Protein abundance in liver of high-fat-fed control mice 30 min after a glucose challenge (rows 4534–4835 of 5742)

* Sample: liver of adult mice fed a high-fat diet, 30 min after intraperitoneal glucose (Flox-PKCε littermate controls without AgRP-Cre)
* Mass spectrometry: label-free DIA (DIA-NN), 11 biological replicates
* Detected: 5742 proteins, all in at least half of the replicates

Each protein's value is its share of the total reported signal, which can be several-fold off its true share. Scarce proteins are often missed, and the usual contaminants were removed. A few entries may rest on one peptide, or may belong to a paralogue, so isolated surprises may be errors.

rank	symbol	name	abundance (ppm)
4534	Nfkbia	NF-kappa-B inhibitor alpha	4.5
4535	Rmc1	Regulator of MON1-CCZ1 complex	4.5
4536	F11	Coagulation factor XI	4.4
4537	Cstf3	Cleavage stimulation factor subunit 3	4.4
4538	Ankzf1	tRNA endonuclease ANKZF1	4.4
4539	St3gal3	CMP-N-acetylneuraminate-beta-1,4-galactoside alpha-2,3-sialyltransferase	4.4
4540	Fdft1	Squalene synthase	4.4
4541	Exosc1	Exosome complex component CSL4	4.4
4542	Wdr82	WD repeat-containing protein 82	4.4
4543	F13b	Coagulation factor XIII B chain	4.4
4544	Nucb2	Nucleobindin-2	4.4
4545	Ptprj	Receptor-type tyrosine-protein phosphatase eta	4.4
4546	Mlf2	Myeloid leukemia factor 2	4.4
4547	Cdc26	Anaphase-promoting complex subunit CDC26	4.4
4548	Tdrd7	Tudor domain-containing protein 7	4.4
4549	Basp1	Brain acid soluble protein 1	4.4
4550	Rint1	RAD50-interacting protein 1	4.4
4551	Rtf1	RNA polymerase-associated protein RTF1 homolog	4.4
4552	Kptn	KICSTOR complex protein kaptin	4.4
4553	Mtpap	Poly(A) RNA polymerase, mitochondrial	4.4
4554	Trappc4	Trafficking protein particle complex subunit 4	4.4
4555	Ints6	Integrator complex subunit 6	4.4
4556	Renbp	N-acylglucosamine 2-epimerase	4.4
4557	Dynll1	Dynein light chain 1, cytoplasmic	4.3
4558	Mad1l1	Mitotic spindle assembly checkpoint protein MAD1	4.3
4559	Pde4dip	Myomegalin	4.3
4560	Pank1	Pantothenate kinase 1	4.3
4561	Chchd5	Coiled-coil-helix-coiled-coil-helix domain-containing protein 5	4.3
4562	Nde1	Nuclear distribution protein nudE homolog 1	4.3
4563	Arrb1	Beta-arrestin-1	4.3
4564	Stra6l	Stimulated by retinoic acid gene 6 protein-like	4.3
4565	Serpinb6b		4.3
4566	Lipt1	Lipoyl amidotransferase LIPT1, mitochondrial	4.3
4567	Pycard	Apoptosis-associated speck-like protein containing a CARD	4.3
4568	Pik3c3	Phosphatidylinositol 3-kinase catalytic subunit type 3	4.3
4569	Aoc3	Amine oxidase [copper-containing] 3	4.3
4570	Arrb2	Beta-arrestin-2	4.3
4571	Gsk3a	Glycogen synthase kinase-3 alpha	4.3
4572	Cyp4a12b	Cytochrome P450 4A12B	4.3
4573	Mroh1	Maestro heat-like repeat-containing protein family member 1	4.3
4574	Mrpl30	Large ribosomal subunit protein uL30m	4.3
4575	Phospho1	Phosphoethanolamine/phosphocholine phosphatase	4.3
4576	Akt1	RAC-alpha serine/threonine-protein kinase	4.3
4577	Cfhr1		4.2
4578	Synrg	Synergin gamma	4.2
4579	Dnlz	DNL-type zinc finger protein	4.2
4580	Depdc7	DEP domain-containing protein 7	4.2
4581	Fbxo30	F-box only protein 30	4.2
4582	Sec11c	Signal peptidase complex catalytic subunit SEC11C	4.2
4583	Upf3b		4.2
4584	Oxct1	Succinyl-CoA:3-ketoacid coenzyme A transferase 1, mitochondrial	4.2
4585	Fam8a1		4.2
4586	Armc8	Armadillo repeat-containing protein 8	4.2
4587	Rrp1	Ribosomal RNA processing protein 1 homolog A	4.2
4588	Fnbp1	Formin-binding protein 1	4.2
4589	Vps37a	Vacuolar protein sorting-associated protein 37A	4.2
4590	Etnk1	Ethanolamine kinase 1	4.2
4591	Bloc1s6	Biogenesis of lysosome-related organelles complex 1 subunit 6	4.2
4592	Mpdz	Multiple PDZ domain protein	4.2
4593	Cdk18	Cyclin-dependent kinase 18	4.2
4594	Ric8a	Chaperone Ric-8A	4.2
4595	Bcap29	B-cell receptor-associated protein 29	4.2
4596	2310061I04Rik		4.1
4597	Pik3cb	Phosphatidylinositol 4,5-bisphosphate 3-kinase catalytic subunit beta isoform	4.1
4598	Itga3	Integrin alpha-3	4.1
4599	Rnf20	E3 ubiquitin-protein ligase BRE1A	4.1
4600	Alas1	5-aminolevulinate synthase, non-specific, mitochondrial	4.1
4601	Ybx3	Y-box-binding protein 3	4.1
4602	Crp	C-reactive protein	4.1
4603	Nat10	RNA cytidine acetyltransferase	4.1
4604	Pcnt	Pericentrin	4.1
4605	Hspa12a	Heat shock 70 kDa protein 12A	4.1
4606	Adal		4.1
4607	Alg11	GDP-Man:Man(3)GlcNAc(2)-PP-Dol alpha-1,2-mannosyltransferase	4.1
4608	Pfkp	ATP-dependent 6-phosphofructokinase, platelet type	4.1
4609	Srpk1	SRSF protein kinase 1	4.1
4610	Ints3	Integrator complex subunit 3	4.1
4611	Atg16l1	Autophagy-related protein 16-1	4.1
4612	Igf1	Insulin-like growth factor 1	4.1
4613	Edc3	Enhancer of mRNA-decapping protein 3	4.1
4614	Riox2	Ribosomal oxygenase 2	4.1
4615	Slc2a1	Solute carrier family 2, facilitated glucose transporter member 1	4.1
4616	Elovl6	Very long chain fatty acid elongase 6	4.1
4617	Ptpn12	Tyrosine-protein phosphatase non-receptor type 12	4
4618	Ubr3	E3 ubiquitin-protein ligase UBR3	4
4619	Cwc27	Spliceosome-associated protein CWC27 homolog	4
4620	Cln5	Bis(monoacylglycero)phosphate synthase CLN5	4
4621	Tmed3	Transmembrane emp24 domain-containing protein 3	4
4622	Rpusd3	Mitochondrial mRNA pseudouridine synthase Rpusd3	4
4623	Hnf1a	Hepatocyte nuclear factor 1-alpha	4
4624	Tfb2m	Dimethyladenosine transferase 2, mitochondrial	4
4625	Xrn1	5'-3' exoribonuclease 1	4
4626	Rrm1	Ribonucleoside-diphosphate reductase large subunit	4
4627	Arhgap5	Rho GTPase-activating protein 5	4
4628	Wdr73	Integrator complex assembly factor WDR73	4
4629	Hikeshi	Protein Hikeshi	4
4630	Atg12	Ubiquitin-like protein ATG12	4
4631	Nfxl1		4
4632	Dctn5	Dynactin subunit 5	3.9
4633	Praf2	PRA1 family protein 2	3.9
4634	Wars2	Tryptophan--tRNA ligase, mitochondrial	3.9
4635	Vps52	Vacuolar protein sorting-associated protein 52 homolog	3.9
4636	Map1s	Microtubule-associated protein 1S	3.9
4637	Slco2a1	Solute carrier organic anion transporter family member 2A1	3.9
4638	Rbm27	RNA-binding protein 27	3.9
4639	Col6a5	Collagen alpha-5(VI) chain	3.9
4640	Cox16	Cytochrome c oxidase assembly protein COX16 homolog, mitochondrial	3.9
4641	Proser2	Proline and serine-rich protein 2	3.9
4642	Rnf40	E3 ubiquitin-protein ligase BRE1B	3.9
4643	Lama4	Laminin subunit alpha-4	3.9
4644	Rnf170	E3 ubiquitin-protein ligase RNF170	3.9
4645	Gipc1	PDZ domain-containing protein GIPC1	3.9
4646	Ctps2	CTP synthase 2	3.9
4647	Ctu2	Cytoplasmic tRNA 2-thiolation protein 2	3.9
4648	Cebpzos	Protein CEBPZOS	3.9
4649	Alas2	5-aminolevulinate synthase, erythroid-specific, mitochondrial	3.8
4650	F7	Coagulation factor VII	3.8
4651	Atp9a	Probable phospholipid-transporting ATPase IIA	3.8
4652	Map4k5	Mitogen-activated protein kinase kinase kinase kinase 5	3.8
4653	Stambp	STAM-binding protein	3.8
4654	Plod1	Procollagen-lysine,2-oxoglutarate 5-dioxygenase 1	3.8
4655	Sh2b1	SH2B adapter protein 1	3.8
4656	Senp3	Sentrin-specific protease 3	3.8
4657	Abhd10	Palmitoyl-protein thioesterase ABHD10, mitochondrial	3.8
4658	Pstpip2	Proline-serine-threonine phosphatase-interacting protein 2	3.8
4659	Rps6ka3	Ribosomal protein S6 kinase alpha-3	3.8
4660	Tpcn1	Two pore calcium channel protein 1	3.8
4661	Jmjd6	Bifunctional arginine demethylase and lysyl-hydroxylase JMJD6	3.8
4662	Eprs		3.8
4663	Mettl9	Protein-L-histidine N-pros-methyltransferase	3.8
4664	Tox4	TOX high mobility group box family member 4	3.8
4665	Dnaaf5	Dynein axonemal assembly factor 5	3.8
4666	Pi4kb	Phosphatidylinositol 4-kinase beta	3.8
4667	Lyz2	Lysozyme C-2	3.7
4668	Col6a6	Collagen alpha-6(VI) chain	3.7
4669	Supt6h	Transcription elongation factor SPT6	3.7
4670	Slc66a2	Solute carrier family 66 member 2	3.7
4671	Herpud2	Homocysteine-responsive endoplasmic reticulum-resident ubiquitin-like domain member 2 protein	3.7
4672	Egln1	Egl nine homolog 1	3.7
4673	Dapk2	Death-associated protein kinase 2	3.7
4674	Inpp5f	Phosphatidylinositide phosphatase SAC2	3.7
4675	Rabl3	Rab-like protein 3	3.7
4676	Insig2	Insulin-induced gene 2 protein	3.7
4677	Znf281	Zinc finger protein 281	3.7
4678	Higd1a	HIG1 domain family member 1A, mitochondrial	3.7
4679	Ltv1	Protein LTV1 homolog	3.7
4680	Slc6a12	Sodium- and chloride-dependent betaine transporter	3.7
4681	Dcaf7	DDB1- and CUL4-associated factor 7	3.7
4682	Cd99l2	CD99 antigen-like protein 2	3.7
4683	Rpia	Ribose-5-phosphate isomerase	3.7
4684	Pank2	Pantothenate kinase 2, mitochondrial	3.7
4685	Taok1	Serine/threonine-protein kinase TAO1	3.7
4686	Cyp2d40		3.7
4687	Pip4k2b	Phosphatidylinositol 5-phosphate 4-kinase type-2 beta	3.7
4688	Git1	ARF GTPase-activating protein GIT1	3.7
4689	Ubr1	E3 ubiquitin-protein ligase UBR1	3.7
4690	Atp6ap1	V-type proton ATPase subunit S1	3.6
4691	Usp6nl	USP6 N-terminal-like protein	3.6
4692	Pgs1	CDP-diacylglycerol--glycerol-3-phosphate 3-phosphatidyltransferase, mitochondrial	3.6
4693	Nup160	Nuclear pore complex protein Nup160	3.6
4694	Brd2	Bromodomain-containing protein 2	3.6
4695	Wipf1	WAS/WASL-interacting protein family member 1	3.6
4696	Ttc19	Tetratricopeptide repeat protein 19, mitochondrial	3.6
4697	Ttn	Titin	3.6
4698	Mbd3	Methyl-CpG-binding domain protein 3	3.6
4699	Rwdd4	RWD domain-containing protein 4	3.6
4700	Capn7	Calpain-7	3.6
4701	Pls1	Plastin-1	3.6
4702	Txnrd3	Thioredoxin reductase 3	3.6
4703	Paox	Peroxisomal N(1)-acetyl-spermine/spermidine oxidase	3.6
4704	Vamp3	Vesicle-associated membrane protein 3	3.6
4705	Parvb	Beta-parvin	3.6
4706	Cacul1	CDK2-associated and cullin domain-containing protein 1	3.6
4707	Alkbh6	Probable RNA/DNA demethylase ALKBH6	3.6
4708	Myadm	Myeloid-associated differentiation marker	3.6
4709	Iqsec1	IQ motif and SEC7 domain-containing protein 1	3.6
4710	Igkv2-137	Immunoglobulin kappa chain variable 2-137	3.6
4711	Agps	Alkyldihydroxyacetonephosphate synthase, peroxisomal	3.6
4712	Sidt2	SID1 transmembrane family member 2	3.6
4713	Dhrs13	Dehydrogenase/reductase SDR family member 13	3.6
4714	Gprc5c	G-protein coupled receptor family C group 5 member C	3.6
4715	Fam20b	Glycosaminoglycan xylosylkinase	3.5
4716	Plod3	Multifunctional procollagen lysine hydroxylase and glycosyltransferase LH3	3.5
4717	Top3b	DNA topoisomerase 3-beta-1	3.5
4718	Man1b1	Endoplasmic reticulum mannosyl-oligosaccharide 1,2-alpha-mannosidase	3.5
4719	Cirbp	Cold-inducible RNA-binding protein	3.5
4720	Tbc1d22a	TBC1 domain family member 22A	3.5
4721	Tmem63b	Mechanosensitive cation channel TMEM63B	3.5
4722	Slc17a2	Sodium-dependent phosphate transport protein 3	3.5
4723	Gba2	Non-lysosomal glucosylceramidase	3.5
4724	Ppp1r3b	Protein phosphatase 1 regulatory subunit 3B	3.5
4725	Colec11	Collectin-11	3.5
4726	Anxa13	Annexin A13	3.5
4727	Gypc	Glycophorin-C	3.5
4728	S100a1	Protein S100-A1	3.5
4729	Dlgap4	Disks large-associated protein 4	3.5
4730	Il16	Pro-interleukin-16	3.5
4731	Fam120c	Constitutive coactivator of PPAR-gamma-like protein 2	3.5
4732	Wwox	WW domain-containing oxidoreductase	3.5
4733	Slc27a1	Long-chain fatty acid transport protein 1	3.5
4734	Lrrc63	Leucine-rich repeat-containing protein 63	3.5
4735	Adtrp	Androgen-dependent TFPI-regulating protein	3.5
4736	Nr2f6	Nuclear receptor subfamily 2 group F member 6	3.5
4737	Lmbrd2	G-protein coupled receptor-associated protein LMBRD2	3.5
4738	Ddx56	Probable ATP-dependent RNA helicase DDX56	3.5
4739	Dmap1	DNA methyltransferase 1-associated protein 1	3.5
4740	Alg9	Alpha-1,2-mannosyltransferase ALG9	3.5
4741	Mark2	Serine/threonine-protein kinase MARK2	3.5
4742	Stim2	Stromal interaction molecule 2	3.5
4743	Fbxl20	F-box/LRR-repeat protein 20	3.4
4744	Rnf126	E3 ubiquitin-protein ligase RNF126	3.4
4745	Rrp12	RRP12-like protein	3.4
4746	Sfr1	Swi5-dependent recombination DNA repair protein 1 homolog	3.4
4747	Dis3l	DIS3-like exonuclease 1	3.4
4748	Dnajc28	DnaJ homolog subfamily C member 28	3.4
4749	Plxnb1	Plexin-B1	3.4
4750	Coch	Cochlin	3.4
4751	Mapre2	Microtubule-associated protein RP/EB family member 2	3.4
4752	Itch	E3 ubiquitin-protein ligase Itchy	3.4
4753	Akap9	A-kinase anchor protein 9	3.4
4754	Ace	Angiotensin-converting enzyme	3.4
4755	Tmf1	TATA element modulatory factor	3.4
4756	Kif2a	Kinesin-like protein KIF2A	3.4
4757	Med22	Mediator of RNA polymerase II transcription subunit 22	3.4
4758	Trmt6	tRNA (adenine(58)-N(1))-methyltransferase non-catalytic subunit TRM6	3.4
4759	Fhod1	FH1/FH2 domain-containing protein 1	3.4
4760	Mcmbp	Mini-chromosome maintenance complex-binding protein	3.4
4761	Trappc9	Trafficking protein particle complex subunit 9	3.4
4762	Borcs6	BLOC-1-related complex subunit 6	3.4
4763	Plek	Pleckstrin	3.4
4764	Lad1	Ladinin-1	3.4
4765	Exoc6b	Exocyst complex component 6B	3.4
4766	Rnaseh2c	Ribonuclease H2 subunit C	3.4
4767	Dnajc24	DnaJ homolog subfamily C member 24	3.4
4768	Arhgap12	Rho GTPase-activating protein 12	3.4
4769	Rab3ip	Rab-3A-interacting protein	3.4
4770	Btaf1		3.4
4771	Tsc2	Tuberin	3.4
4772	Rcc1l	RCC1-like G exchanging factor-like protein	3.4
4773	Xrcc1	DNA repair protein XRCC1	3.3
4774	Lig3	DNA ligase 3	3.3
4775	Eepd1	Endonuclease/exonuclease/phosphatase family domain-containing protein 1	3.3
4776	Zscan26	Zinc finger and SCAN domain-containing protein 26	3.3
4777	Tyrp1	5,6-dihydroxyindole-2-carboxylic acid oxidase	3.3
4778	Pdcd11	Protein RRP5 homolog	3.3
4779	Sap30bp	SAP30-binding protein	3.3
4780	Tgfb1i1	Transforming growth factor beta-1-induced transcript 1 protein	3.3
4781	Ints11	Integrator complex subunit 11	3.3
4782	Slc30a10	Calcium/manganese antiporter SLC30A10	3.3
4783	Ap5s1	AP-5 complex subunit sigma-1	3.3
4784	B4galt1	Beta-1,4-galactosyltransferase 1	3.3
4785	Rab30	Ras-related protein Rab-30	3.3
4786	Wdr45	WD repeat domain phosphoinositide-interacting protein 4	3.3
4787	Kdelr1	ER lumen protein-retaining receptor 1	3.3
4788	Steep1	STING ER exit protein	3.3
4789	Camk2g	Calcium/calmodulin-dependent protein kinase type II subunit gamma	3.3
4790	Nrbp1	Nuclear receptor-binding protein	3.3
4791	Gpalpp1	GPALPP motifs-containing protein 1	3.3
4792	Thnsl1	Threonine synthase-like 1	3.3
4793	Naa40	N-alpha-acetyltransferase 40	3.3
4794	Epb41l3	Band 4.1-like protein 3	3.3
4795	Homer1	Homer protein homolog 1	3.3
4796	Tmem176b	Transmembrane protein 176B	3.3
4797	Pals1	Protein PALS1	3.3
4798	Hyal1	Hyaluronidase-1	3.3
4799	Cln8	Protein CLN8	3.3
4800	Sipa1l1	Signal-induced proliferation-associated 1-like protein 1	3.3
4801	Gnpat	Dihydroxyacetone phosphate acyltransferase	3.3
4802	Mlst8	Target of rapamycin complex subunit LST8	3.3
4803	Dpf2	Zinc finger protein ubi-d4	3.2
4804	Sos1	Son of sevenless homolog 1	3.2
4805	Ibtk	Inhibitor of Bruton tyrosine kinase	3.2
4806	Edem3	ER degradation-enhancing alpha-mannosidase-like protein 3	3.2
4807	St6galnac1	Alpha-N-acetylgalactosaminide alpha-2,6-sialyltransferase 1	3.2
4808	Golt1b	Vesicle transport protein GOT1B	3.2
4809	Mcc		3.2
4810	Mbnl2	Muscleblind-like protein 2	3.2
4811	Ak1	Adenylate kinase isoenzyme 1	3.2
4812	Gxylt1	Glucoside xylosyltransferase 1	3.2
4813	Ctu1	Cytoplasmic tRNA 2-thiolation protein 1	3.2
4814	Efemp1	EGF-containing fibulin-like extracellular matrix protein 1	3.2
4815	Coa5	Cytochrome c oxidase assembly factor 5	3.2
4816	Ramac	RNA guanine-N7 methyltransferase activating subunit	3.2
4817	Prkd2	Serine/threonine-protein kinase D2	3.2
4818	Cox14	Cytochrome c oxidase assembly protein COX14	3.2
4819	Slc17a5	Sialin	3.2
4820	Ints8	Integrator complex subunit 8	3.2
4821	Trim21	E3 ubiquitin-protein ligase TRIM21	3.2
4822	Cmtr1	Cap-specific mRNA (nucleoside-2'-O-)-methyltransferase 1	3.2
4823	Arl2	ADP-ribosylation factor-like protein 2	3.2
4824	Atg9a	Autophagy-related protein 9A	3.2
4825	Exosc10	Exosome complex component 10	3.2
4826	Maged1	Melanoma-associated antigen D1	3.2
4827	Mtr	Methionine synthase	3.2
4828	Met	Hepatocyte growth factor receptor	3.2
4829	Ilrun	Protein ILRUN	3.2
4830	Rhob	Rho-related GTP-binding protein RhoB	3.2
4831	Ppp1r12b	Protein phosphatase 1 regulatory subunit 12B	3.2
4832	Tent4b	Terminal nucleotidyltransferase 4B	3.2
4833	Ppp6r2	Serine/threonine-protein phosphatase 6 regulatory subunit 2	3.1
4834	Rap2b	Ras-related protein Rap-2b	3.1
4835	Saal1	Protein SAAL1	3.1